== Zea mays DNA topoisomerase (ATP-hydrolyzing) (LOC103625778) [A0A1D6GET3] ==

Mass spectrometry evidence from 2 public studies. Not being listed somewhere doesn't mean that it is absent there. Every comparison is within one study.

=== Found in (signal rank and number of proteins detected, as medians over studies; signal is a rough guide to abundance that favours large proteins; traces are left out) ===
- root: #3100 of 5200 (1 study)

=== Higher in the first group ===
- leaves of popcorn maize seedlings of the osmotic-tolerant inbred line 1824-2; PEG osmotic stress vs control in tolerant line: 1.6-fold (n=3)
- leaves of popcorn maize seedlings of the osmotic-sensitive inbred line 1877-3; PEG osmotic stress vs control in sensitive line: 1.8-fold (n=3)